**yebF (Protein YebF) in Escherichia coli**

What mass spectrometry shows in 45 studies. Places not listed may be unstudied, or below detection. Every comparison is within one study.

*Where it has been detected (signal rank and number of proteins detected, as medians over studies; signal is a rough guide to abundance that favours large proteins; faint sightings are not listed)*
- biofilm  rank 350 of 2100 (2 studies, 230 to 470)
- cultured cells (Escherichia coli with Escherichia phage hildybeyeler)  rank 760 of 2400 (1 study)
- cultured cells  rank 910 of 1900 (41 studies, middle half 570 to 1100)
- cultured cells (Escherichia coli with Piromyces finnis)  rank 1000 of 1600 (1 study)

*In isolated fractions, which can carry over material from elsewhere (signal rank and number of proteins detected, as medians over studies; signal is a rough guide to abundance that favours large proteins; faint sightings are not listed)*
- cultured cells, insoluble fraction  rank 400 of 2100 (1 study)
- cultured cells, soluble fraction  rank 620 of 2100 (1 study)

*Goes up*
- Escherichia coli K-12 cells | editing-deficient IleRS vs wild-type IleRS, both with clpB deletion and valine added | 1.5× (n=4)
- Escherichia coli K-12 cells | valine added vs no addition, editing-deficient IleRS with clpB deletion | 1.8× (n=4)
- Escherichia coli K-12 cells | valine added vs no addition, editing-deficient IleRS | 2× (n=4)
- uropathogenic Escherichia coli CFT073 cells grown in MOPS glucose minimal medium | aerobic vs anaerobic growth, wild type | 2.1× (n=3)
- Escherichia coli K-12 MG1655 cells grown in MOPS glucose minimal medium | aerobic vs anaerobic growth, wild type | 6.5× (n=3)
- Escherichia coli BW25113 cells grown anaerobically in LB with nitrate | 2,2'-dipyridyl (iron chelation) vs no chelator, in tusA deletion | 1.9× (n=3)

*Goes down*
- Escherichia coli K-12 MG1655 cells grown in MOPS glucose minimal medium | fur deletion vs wild type, aerobic growth | 1.6× (n=3)
- Escherichia coli K-12 cells growing in LB | 90 min outgrowth vs stationary phase (0 min) | 2.6× (n=2)
- Escherichia coli K-12 MG1655 cells grown in Gutnick minimal medium and nitrogen-starved for 24 h | hfq deletion vs wild type | 4.6× (n=3)
- Escherichia coli BW25113 cells grown anaerobically in LB with nitrate | tusA deletion vs wild type | 2.1× (n=3)
- Escherichia coli BW25113 cells grown in M9 minimal medium | glucose plus casamino acids vs glucose only, wild type | 1.6× (n=3)
- Escherichia coli BW25113 cells grown in M9 minimal medium | glucose plus casamino acids vs glucose only, argR deletion | 1.5× (n=3)
- Escherichia coli cells grown in M9 minimal medium | glucose plus casamino acids vs glucose only, strain LY177 | 1.6× (n=3)